== Interaction partners of RLTPR Q575E in mouse CD4+ T cells after 5 min of pervanadate ==

CD4+ T cells from mice carrying a One-Strep-tagged RLTPR (CARMIL2) with a Q575E substitution were briefly expanded, treated for 5 min with the phosphatase inhibitor pervanadate, and lysed for Strep-Tactin affinity purification. RLTPR is a scaffold that connects CD28 costimulation to CARD11 (CARMA1) and NF-kappa-B activation. Untagged wild-type T cells treated the same way provide the control.

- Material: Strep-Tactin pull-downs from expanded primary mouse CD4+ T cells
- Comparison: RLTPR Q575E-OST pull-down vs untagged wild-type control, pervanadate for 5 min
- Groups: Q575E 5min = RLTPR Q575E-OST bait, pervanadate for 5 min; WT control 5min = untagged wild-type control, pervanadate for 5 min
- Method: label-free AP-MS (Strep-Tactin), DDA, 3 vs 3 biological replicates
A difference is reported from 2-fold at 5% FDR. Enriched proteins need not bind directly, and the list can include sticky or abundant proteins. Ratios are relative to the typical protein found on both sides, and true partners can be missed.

Of 845 proteins tested, 2 were enriched.

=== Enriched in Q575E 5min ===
Card11: 2100x, 3/3 agree; Carmil2: 170x, 3/3 agree.

CARD11 passes the enrichment threshold very strongly, alongside the bait itself.